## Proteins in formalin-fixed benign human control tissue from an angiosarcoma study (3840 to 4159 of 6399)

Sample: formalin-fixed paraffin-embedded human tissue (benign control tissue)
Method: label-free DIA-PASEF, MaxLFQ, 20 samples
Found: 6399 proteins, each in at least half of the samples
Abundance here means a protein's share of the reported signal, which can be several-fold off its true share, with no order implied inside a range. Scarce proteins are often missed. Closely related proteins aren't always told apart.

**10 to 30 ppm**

| gene | accession | protein |
| --- | --- | --- |
| AASS | Q9UDR5 | Alpha-aminoadipic semialdehyde synthase, mitochondrial |
| ABCC1 | P33527 | Multidrug resistance-associated protein 1 |
| ABCD1 | P33897 | ATP-binding cassette sub-family D member 1 |
| ACACA | Q13085 | Acetyl-CoA carboxylase 1 |
| ACSF3 | Q4G176 | Malonate--CoA ligase ACSF3, mitochondrial |
| ACSL4 | O60488 | Long-chain-fatty-acid--CoA ligase 4 |
| ADAM15 | Q13444 | Disintegrin and metalloproteinase domain-containing protein 15 |
| ADAMTSL4 | Q6UY14 | ADAMTS-like protein 4 |
| ADI1 | Q9BV57 | Acireductone dioxygenase |
| AFAP1 | Q8N556 | Actin filament-associated protein 1 |
| AFG2A | Q8NB90 | ATPase family gene 2 protein homolog A |
| AGPAT3 | Q9NRZ7 | 1-acyl-sn-glycerol-3-phosphate acyltransferase gamma |
| AHCTF1 | Q8WYP5 | Protein ELYS |
| AKAP8 | O43823 | A-kinase anchor protein 8 |
| AKT3 | Q9Y243 | RAC-gamma serine/threonine-protein kinase |
| ALG9 | Q9H6U8 | Alpha-1,2-mannosyltransferase ALG9 |
| ANKHD1 | Q8IWZ3 | Ankyrin repeat and KH domain-containing protein 1 |
| AP1G2 | O75843 | AP-1 complex subunit gamma-like 2 |
| APOOL | Q6UXV4 | MICOS complex subunit MIC27 |
| AQP1 | P29972 | Aquaporin-1 |
| ARFGEF2 | Q9Y6D5 | Brefeldin A-inhibited guanine nucleotide-exchange protein 2 |
| ARHGAP25 | P42331 | Rho GTPase-activating protein 25 |
| ARHGAP35 | Q9NRY4 | Rho GTPase-activating protein 35 |
| ARHGAP45 | Q92619 | Rho GTPase-activating protein 45 |
| ARHGEF11 | O15085 | Rho guanine nucleotide exchange factor 11 |
| ARID1A | O14497 | AT-rich interactive domain-containing protein 1A |
| ARIH1 | Q9Y4X5 | E3 ubiquitin-protein ligase ARIH1 |
| ARMC8 | Q8IUR7 | Armadillo repeat-containing protein 8 |
| ASPSCR1 | Q9BZE9 | Tether containing UBX domain for GLUT4 |
| ATP6V1F | Q16864 | V-type proton ATPase subunit F |
| B4GALT1 | P15291 | Beta-1,4-galactosyltransferase 1 |
| BCAP29 | Q9UHQ4 | B-cell receptor-associated protein 29 |
| BCAS3 | Q9H6U6 | BCAS3 microtubule associated cell migration factor |
| BCL2L1 | Q07817 | Bcl-2-like protein 1 |
| BICD2 | Q8TD16 | Protein bicaudal D homolog 2 |
| BIN3 | Q9NQY0 | Bridging integrator 3 |
| BIRC6 | Q9NR09 | Dual E2 ubiquitin-conjugating enzyme/E3 ubiquitin-protein ligase BIRC6 |
| BLOC1S5 | Q8TDH9 | Biogenesis of lysosome-related organelles complex 1 subunit 5 |
| BMP2K | Q9NSY1 | BMP-2-inducible protein kinase |
| BNIP2 | Q12982 | BCL2/adenovirus E1B 19 kDa protein-interacting protein 2 |
| BOP1 | Q14137 | Ribosome biogenesis protein BOP1 |
| BRD3 | Q15059 | Bromodomain-containing protein 3 |
| CAPN5 | O15484 | Calpain-5 |
| CASP14 | P31944 | Caspase-14 |
| CASP6 | P55212 | Caspase-6 |
| CCDC51 | Q96ER9 | Mitochondrial potassium channel |
| CCDC86 | Q9H6F5 | Coiled-coil domain-containing protein 86 |
| CCDC97 | Q96F63 | Coiled-coil domain-containing protein 97 |
| CDC16 | Q13042 | Cell division cycle protein 16 homolog |
| CDC40 | O60508 | Pre-mRNA-processing factor 17 |
| CEBPZ | Q03701 | CCAAT/enhancer-binding protein zeta |
| CERCAM | Q5T4B2 | Inactive glycosyltransferase 25 family member 3 |
| CERS2 | Q96G23 | Ceramide synthase 2 |
| CERT1 | Q9Y5P4 | Ceramide transfer protein |
| CETN2 | P41208 | Centrin-2 |
| CHMP7 | Q8WUX9 | Charged multivesicular body protein 7 |
| CHST14 | Q8NCH0 | Carbohydrate sulfotransferase 14 |
| CKMT2 | P17540 | Creatine kinase S-type, mitochondrial |
| CLPP | Q16740 | ATP-dependent Clp protease proteolytic subunit, mitochondrial |
| CNOT10 | Q9H9A5 | CCR4-NOT transcription complex subunit 10 |
| COG1 | Q8WTW3 | Conserved oligomeric Golgi complex subunit 1 |
| COG3 | Q96JB2 | Conserved oligomeric Golgi complex subunit 3 |
| COG4 | Q9H9E3 | Conserved oligomeric Golgi complex subunit 4 |
| COG6 | Q9Y2V7 | Conserved oligomeric Golgi complex subunit 6 |
| COL6A6 | A6NMZ7 | Collagen alpha-6(VI) chain |
| COMMD7 | Q86VX2 | COMM domain-containing protein 7 |
| COPS8 | Q99627 | COP9 signalosome complex subunit 8 |
| COQ8A | Q8NI60 | Atypical kinase COQ8A, mitochondrial |
| COQ9 | O75208 | Ubiquinone biosynthesis protein COQ9, mitochondrial |
| COX20 | Q5RI15 | Cytochrome c oxidase assembly protein COX20, mitochondrial |
| COX7A1 | P24310 | Cytochrome c oxidase subunit 7A1, mitochondrial |
| COX7A2L | O14548 | Cytochrome c oxidase subunit 7A2-like, mitochondrial |
| CRISPLD2 | Q9H0B8 | Cysteine-rich secretory protein LCCL domain-containing 2 |
| CRYBG1 | Q9Y4K1 | Beta/gamma crystallin domain-containing protein 1 |
| CSNK1G3 | Q9Y6M4 | Casein kinase I isoform gamma-3 |
| CTBS | Q01459 | Di-N-acetylchitobiase |
| CTDNEP1 | O95476 | CTD nuclear envelope phosphatase 1 |
| CTDP1 | Q9Y5B0 | RNA polymerase II subunit A C-terminal domain phosphatase |
| CTDSP1 | Q9GZU7 | Carboxy-terminal domain RNA polymerase II polypeptide A small phosphatase 1 |
| CTSA | P10619 | Lysosomal protective protein |
| CWC22 | Q9HCG8 | Pre-mRNA-splicing factor CWC22 homolog |
| CWC27 | Q6UX04 | Spliceosome-associated protein CWC27 homolog |
| CYB5R2 | Q6BCY4 | NADH-cytochrome b5 reductase 2 |
| DDX20 | Q9UHI6 | Probable ATP-dependent RNA helicase DDX20 |
| DDX41 | Q9UJV9 | Probable ATP-dependent RNA helicase DDX41 |
| DDX50 | Q9BQ39 | ATP-dependent RNA helicase DDX50 |
| DHX16 | O60231 | Pre-mRNA-splicing factor ATP-dependent RNA helicase DHX16 |
| DHX38 | Q92620 | Pre-mRNA-splicing factor ATP-dependent RNA helicase PRP16 |
| DNAJC17 | Q9NVM6 | DnaJ homolog subfamily C member 17 |
| DOCK6 | Q96HP0 | Dedicator of cytokinesis protein 6 |
| DOCK7 | Q96N67 | Dedicator of cytokinesis protein 7 |
| DOCK8 | Q8NF50 | Dedicator of cytokinesis protein 8 |
| DOK2 | O60496 | Docking protein 2 |
| DPY19L3 | Q6ZPD9 | Protein C-mannosyl-transferase DPY19L3 |
| DPY30 | Q9C005 | Protein dpy-30 homolog |
| ECI2 | O75521 | Enoyl-CoA delta isomerase 2 |
| EFL1 | Q7Z2Z2 | Elongation factor-like GTPase 1 |
| EGFL7 | Q9UHF1 | Epidermal growth factor-like protein 7 |
| EIF2D | P41214 | Eukaryotic translation initiation factor 2D |
| EIF4G3 | O43432 | Eukaryotic translation initiation factor 4 gamma 3 |
| ELAC2 | Q9BQ52 | Zinc phosphodiesterase ELAC protein 2 |
| ELMOD2 | Q8IZ81 | ELMO domain-containing protein 2 |
| ENPEP | Q07075 | Glutamyl aminopeptidase |
| ERBIN | Q96RT1 | Erbin |
| ERGIC3 | Q9Y282 | Endoplasmic reticulum-Golgi intermediate compartment protein 3 |
| EXOSC10 | Q01780 | Exosome complex component 10 |
| EXOSC3 | Q9NQT5 | Exosome complex component RRP40 |
| FBXW11 | Q9UKB1 | F-box/WD repeat-containing protein 11 |
| FES | P07332 | Tyrosine-protein kinase Fes/Fps |
| FIBP | O43427 | Acidic fibroblast growth factor intracellular-binding protein |
| FLG | P20930 | Filaggrin |
| FMO1 | Q01740 | Flavin-containing monooxygenase 1 |
| FNDC1 | Q4ZHG4 | Fibronectin type III domain-containing protein 1 |
| FOCAD | Q5VW36 | Focadhesin |
| FRYL | O94915 | Protein furry homolog-like |
| FUT8 | Q9BYC5 | Alpha-(1,6)-fucosyltransferase |
| GABARAPL2 | P60520 | Gamma-aminobutyric acid receptor-associated protein-like 2 |
| GATAD2A | Q86YP4 | Transcriptional repressor p66-alpha |
| GIMAP7 | Q8NHV1 | GTPase IMAP family member 7 |
| GK | P32189 | Glycerol kinase |
| GLA | P06280 | Alpha-galactosidase A |
| GMPR | P36959 | GMP reductase 1 |
| GOLT1B | Q9Y3E0 | Vesicle transport protein GOT1B |
| GOSR2 | O14653 | Golgi SNAP receptor complex member 2 |
| GPC4 | O75487 | Glypican-4 |
| GPHN | Q9NQX3 | Gephyrin |
| GRIPAP1 | Q4V328 | GRIP1-associated protein 1 |
| GSTT2/GSTT2B | P0CG29 | Glutathione S-transferase theta-2 |
| GTF2F1 | P35269 | General transcription factor IIF subunit 1 |
| GTF3C1 | Q12789 | General transcription factor 3C polypeptide 1 |
| GTF3C3 | Q9Y5Q9 | General transcription factor 3C polypeptide 3 |
| HBQ1 | P09105 | Hemoglobin subunit theta-1 |
| HGH1 | Q9BTY7 | Protein HGH1 homolog |
| HINT3 | Q9NQE9 | Adenosine 5'-monophosphoramidase HINT3 |
| HOMER3 | Q9NSC5 | Homer protein homolog 3 |
| HSPA14 | Q0VDF9 | Heat shock 70 kDa protein 14 |
| IGHD | P01880 | Immunoglobulin heavy constant delta |
| IGHV3-15 | A0A0B4J1V0 | Immunoglobulin heavy variable 3-15 |
| IGKV1-8 | A0A0C4DH67 | Immunoglobulin kappa variable 1-8 |
| INPP4A | Q96PE3 | Inositol polyphosphate-4-phosphatase type I A |
| IRAG1 | Q9Y6F6 | Inositol 1,4,5-triphosphate receptor associated 1 |
| IRF2BPL | Q9H1B7 | Probable E3 ubiquitin-protein ligase IRF2BPL |
| ITCH | Q96J02 | E3 ubiquitin-protein ligase Itchy homolog |
| ITPRID2 | P28290 | Protein ITPRID2 |
| KANK3 | Q6NY19 | KN motif and ankyrin repeat domain-containing protein 3 |
| KEAP1 | Q14145 | Kelch-like ECH-associated protein 1 |
| KRIT1 | O00522 | Krev interaction trapped protein 1 |
| KRR1 | Q13601 | KRR1 small subunit processome component homolog |
| LAIR1 | Q6GTX8 | Leukocyte-associated immunoglobulin-like receptor 1 |
| LARS2 | Q15031 | Leucine--tRNA ligase, mitochondrial |
| LCLAT1 | Q6UWP7 | Lysocardiolipin acyltransferase 1 |
| LGALS8 | O00214 | Galectin-8 |
| LRRC57 | Q8N9N7 | Leucine-rich repeat-containing protein 57 |
| LYAR | Q9NX58 | Cell growth-regulating nucleolar protein |
| MAIP1 | Q8WWC4 | m-AAA protease-interacting protein 1, mitochondrial |
| MAPRE3 | Q9UPY8 | Microtubule-associated protein RP/EB family member 3 |
| MARCKSL1 | P49006 | MARCKS-related protein |
| MBLAC2 | Q68D91 | Acyl-coenzyme A thioesterase MBLAC2 |
| MBNL1 | Q9NR56 | Muscleblind-like protein 1 |
| MCM6 | Q14566 | DNA replication licensing factor MCM6 |
| MCMBP | Q9BTE3 | Mini-chromosome maintenance complex-binding protein |
| MEAK7 | Q6P9B6 | MTOR-associated protein MEAK7 |
| MEPCE | Q7L2J0 | 7SK snRNA methylphosphate capping enzyme |
| METTL16 | Q86W50 | RNA N(6)-adenosine-methyltransferase METTL16 |
| METTL26 | Q96S19 | Methyltransferase-like 26 |
| METTL3 | Q86U44 | N(6)-adenosine-methyltransferase catalytic subunit METTL3 |
| MIA2 | Q96PC5 | Melanoma inhibitory activity protein 2 |
| MICAL2 | O94851 | [F-actin]-monooxygenase MICAL2 |
| MICU1 | Q9BPX6 | Calcium uptake protein 1, mitochondrial |
| MLKL | Q8NB16 | Mixed lineage kinase domain-like protein |
| MLYCD | O95822 | Malonyl-CoA decarboxylase, mitochondrial |
| MOB3A | Q96BX8 | MOB kinase activator 3A |
| MOSPD2 | Q8NHP6 | Motile sperm domain-containing protein 2 |
| MOV10 | Q9HCE1 | Helicase MOV-10 |
| MPI | P34949 | Mannose-6-phosphate isomerase |
| MRGPRF | Q96AM1 | Mas-related G-protein coupled receptor member F |
| MRPL16 | Q9NX20 | Large ribosomal subunit protein uL16m |
| MRPL28 | Q13084 | Large ribosomal subunit protein bL28m |
| MRPL43 | Q8N983 | Large ribosomal subunit protein mL43 |
| MRPL46 | Q9H2W6 | Large ribosomal subunit protein mL46 |
| MRPS2 | Q9Y399 | Small ribosomal subunit protein uS2m |
| MSH6 | P52701 | DNA mismatch repair protein Msh6 |
| MSR1 | P21757 | Macrophage scavenger receptor types I and II |
| MSRA | Q9UJ68 | Mitochondrial peptide methionine sulfoxide reductase |
| MST1 | P26927 | Hepatocyte growth factor-like protein |
| MT-ND5 | P03915 | NADH-ubiquinone oxidoreductase chain 5 |
| NCKIPSD | Q9NZQ3 | NCK-interacting protein with SH3 domain |
| NDUFAF2 | Q8N183 | NADH dehydrogenase [ubiquinone] 1 alpha subcomplex assembly factor 2 |
| NDUFB7 | P17568 | NADH dehydrogenase [ubiquinone] 1 beta subcomplex subunit 7 |
| NECAP1 | Q8NC96 | Adaptin ear-binding coat-associated protein 1 |
| NEDD4 | P46934 | E3 ubiquitin-protein ligase NEDD4 |
| NEDD4L | Q96PU5 | E3 ubiquitin-protein ligase NEDD4-like |
| NELFB | Q8WX92 | Negative elongation factor B |
| NIP7 | Q9Y221 | 60S ribosome subunit biogenesis protein NIP7 homolog |
| NISCH | Q9Y2I1 | Nischarin |
| NMRAL1 | Q9HBL8 | NmrA-like family domain-containing protein 1 |
| NOL6 | Q9H6R4 | Nucleolar protein 6 |
| NOP16 | Q9Y3C1 | Nucleolar protein 16 |
| NPC2 | P61916 | NPC intracellular cholesterol transporter 2 |
| NPNT | Q6UXI9 | Nephronectin |
| NRP2 | O60462 | Neuropilin-2 |
| NT5DC1 | Q5TFE4 | 5'-nucleotidase domain-containing protein 1 |
| NUBP1 | P53384 | Cytosolic Fe-S cluster assembly factor NUBP1 |
| OSBPL2 | Q9H1P3 | Oxysterol-binding protein-related protein 2 |
| PACSIN3 | Q9UKS6 | Protein kinase C and casein kinase substrate in neurons protein 3 |
| PALD1 | Q9ULE6 | Paladin |
| PALS2 | Q9NZW5 | Protein PALS2 |
| PARP10 | Q53GL7 | Protein mono-ADP-ribosyltransferase PARP10 |
| PARP14 | Q460N5 | Protein mono-ADP-ribosyltransferase PARP14 |
| PCMTD1 | Q96MG8 | Protein-L-isoaspartate O-methyltransferase domain-containing protein 1 |
| PELO | Q9BRX2 | Protein pelota homolog |
| PEX5 | P50542 | Peroxisomal targeting signal 1 receptor |
| PFDN4 | Q9NQP4 | Prefoldin subunit 4 |
| PGP | A6NDG6 | Glycerol-3-phosphate phosphatase |
| PHIP | Q8WWQ0 | PH-interacting protein |
| PHKB | Q93100 | Phosphorylase b kinase regulatory subunit beta |
| PHPT1 | Q9NRX4 | 14 kDa phosphohistidine phosphatase |
| PHYKPL | Q8IUZ5 | 5-phosphohydroxy-L-lysine phospho-lyase |
| PI16 | Q6UXB8 | Peptidase inhibitor 16 |
| PIK3R4 | Q99570 | Phosphoinositide 3-kinase regulatory subunit 4 |
| PIP4K2B | P78356 | Phosphatidylinositol 5-phosphate 4-kinase type-2 beta |
| POGZ | Q7Z3K3 | Pogo transposable element with ZNF domain |
| PPFIA1 | Q13136 | Liprin-alpha-1 |
| PPP1R13L | Q8WUF5 | RelA-associated inhibitor |
| PPP1R8 | Q12972 | Nuclear inhibitor of protein phosphatase 1 |
| PREX1 | Q8TCU6 | Phosphatidylinositol 3,4,5-trisphosphate-dependent Rac exchanger 1 protein |
| PRPH | P41219 | Peripherin |
| PSAT1 | Q9Y617 | Phosphoserine aminotransferase |
| PTPN2 | P17706 | Tyrosine-protein phosphatase non-receptor type 2 |
| PTPN9 | P43378 | Tyrosine-protein phosphatase non-receptor type 9 |
| PTPRM | P28827 | Receptor-type tyrosine-protein phosphatase mu |
| PUM3 | Q15397 | Pumilio homolog 3 |
| PYCR2 | Q96C36 | Pyrroline-5-carboxylate reductase 2 |
| QRICH1 | Q2TAL8 | Transcriptional regulator QRICH1 |
| RAB24 | Q969Q5 | Ras-related protein Rab-24 |
| RAB3IL1 | Q8TBN0 | Guanine nucleotide exchange factor for Rab-3A |
| RABGGTB | P53611 | Geranylgeranyl transferase type-2 subunit beta |
| RAP2A | P10114 | Ras-related protein Rap-2a |
| RASSF2 | P50749 | Ras association domain-containing protein 2 |
| RAVER1 | Q8IY67 | Ribonucleoprotein PTB-binding 1 |
| RBM12B | Q8IXT5 | RNA-binding protein 12B |
| RBM27 | Q9P2N5 | RNA-binding protein 27 |
| RCOR1 | Q9UKL0 | REST corepressor 1 |
| RFC3 | P40938 | Replication factor C subunit 3 |
| RIOX1 | Q9H6W3 | Ribosomal oxygenase 1 |
| RMC1 | Q96DM3 | Regulator of MON1-CCZ1 complex |
| RNF40 | O75150 | E3 ubiquitin-protein ligase BRE1B |
| RPL7L1 | Q6DKI1 | Ribosomal protein uL30-like |
| RPP30 | P78346 | Ribonuclease P protein subunit p30 |
| RPRD1A | Q96P16 | Regulation of nuclear pre-mRNA domain-containing protein 1A |
| SBF1 | O95248 | Myotubularin-related protein 5 |
| SCARA5 | Q6ZMJ2 | Scavenger receptor class A member 5 |
| SDF2L1 | Q9HCN8 | Stromal cell-derived factor 2-like protein 1 |
| SEC62 | Q99442 | Translocation protein SEC62 |
| SESTD1 | Q86VW0 | SEC14 domain and spectrin repeat-containing protein 1 |
| SF3B6 | Q9Y3B4 | Splicing factor 3B subunit 6 |
| SGPL1 | O95470 | Sphingosine-1-phosphate lyase 1 |
| SGTA | O43765 | Small glutamine-rich tetratricopeptide repeat-containing protein alpha |
| SH3D19 | Q5HYK7 | SH3 domain-containing protein 19 |
| SIRT2 | Q8IXJ6 | NAD-dependent protein deacetylase sirtuin-2 |
| SIRT5 | Q9NXA8 | NAD-dependent protein deacylase sirtuin-5, mitochondrial |
| SLC1A5 | Q15758 | Neutral amino acid transporter B(0) |
| SLC9A1 | P19634 | Sodium/hydrogen exchanger 1 |
| SMARCA1 | P28370 | SWI/SNF-related matrix-associated actin-dependent regulator of chromatin subfamily A member 1 |
| SMIM20 | Q8N5G0 | Small integral membrane protein 20 |
| SNX15 | Q9NRS6 | Sorting nexin-15 |
| SNX7 | Q9UNH6 | Sorting nexin-7 |
| SNX8 | Q9Y5X2 | Sorting nexin-8 |
| SPAG7 | O75391 | Sperm-associated antigen 7 |
| SPECC1L | Q69YQ0 | Cytospin-A |
| SPIN1 | Q9Y657 | Spindlin-1 |
| SPRYD7 | Q5W111 | SPRY domain-containing protein 7 |
| SRGAP2 | O75044 | SLIT-ROBO Rho GTPase-activating protein 2 |
| STAM | Q92783 | Signal transducing adapter molecule 1 |
| STEAP3 | Q658P3 | Metalloreductase STEAP3 |
| STX11 | O75558 | Syntaxin-11 |
| SYNGR1 | O43759 | Synaptogyrin-1 |
| SYNJ1 | O43426 | Synaptojanin-1 |
| TAB1 | Q15750 | TGF-beta-activated kinase 1 and MAP3K7-binding protein 1 |
| TAPBPL | Q9BX59 | Tapasin-related protein |
| TARS2 | Q9BW92 | Threonine--tRNA ligase, mitochondrial |
| TBC1D13 | Q9NVG8 | TBC1 domain family member 13 |
| TBC1D23 | Q9NUY8 | TBC1 domain family member 23 |
| TBC1D4 | O60343 | TBC1 domain family member 4 |
| TBCK | Q8TEA7 | TBC domain-containing protein kinase-like protein |
| TEX10 | Q9NXF1 | Testis-expressed protein 10 |
| THBS4 | P35443 | Thrombospondin-4 |
| THOC5 | Q13769 | THO complex subunit 5 |
| THOC6 | Q86W42 | THO complex subunit 6 |
| TM7SF2 | O76062 | Delta(14)-sterol reductase TM7SF2 |
| TM9SF1 | O15321 | Transmembrane 9 superfamily member 1 |
| TMEM119 | Q4V9L6 | Transmembrane protein 119 |
| TMEM192 | Q8IY95 | Transmembrane protein 192 |
| TMEM245 | Q9H330 | Transmembrane protein 245 |
| TMLHE | Q9NVH6 | Trimethyllysine dioxygenase, mitochondrial |
| TRIM56 | Q9BRZ2 | E3 ubiquitin-protein ligase TRIM56 |
| TRIO | O75962 | Triple functional domain protein |
| TRIP4 | Q15650 | Activating signal cointegrator 1 |
| TRPV2 | Q9Y5S1 | Transient receptor potential cation channel subfamily V member 2 |
| TRRAP | Q9Y4A5 | Transformation/transcription domain-associated protein |
| TSR1 | Q2NL82 | Pre-rRNA-processing protein TSR1 homolog |
| TTC7B | Q86TV6 | Tetratricopeptide repeat protein 7B |
| TXNDC9 | O14530 | Thioredoxin domain-containing protein 9 |
| UPF2 | Q9HAU5 | Regulator of nonsense transcripts 2 |
| USP11 | P51784 | Ubiquitin carboxyl-terminal hydrolase 11 |
| USP24 | Q9UPU5 | Ubiquitin carboxyl-terminal hydrolase 24 |
| UTP18 | Q9Y5J1 | U3 small nucleolar RNA-associated protein 18 homolog |
| UTP20 | O75691 | Small subunit processome component 20 homolog |
| VCPIP1 | Q96JH7 | Deubiquitinating protein VCPIP1 |
| VSIR | Q9H7M9 | V-type immunoglobulin domain-containing suppressor of T-cell activation |
| VWA8 | A3KMH1 | von Willebrand factor A domain-containing protein 8 |
| WDR5 | P61964 | WD repeat-containing protein 5 |
| XRN1 | Q8IZH2 | 5'-3' exoribonuclease 1 |
| YIPF4 | Q9BSR8 | Protein YIPF4 |
| YTHDF2 | Q9Y5A9 | YTH domain-containing family protein 2 |
| YY1 | P25490 | Transcriptional repressor protein YY1 |
| ZC3H18 | Q86VM9 | Zinc finger CCCH domain-containing protein 18 |
| ZFYVE21 | Q9BQ24 | Zinc finger FYVE domain-containing protein 21 |
| ZNF638 | Q14966 | Zinc finger protein 638 |
| ZNFX1 | Q9P2E3 | NFX1-type zinc finger-containing protein 1 |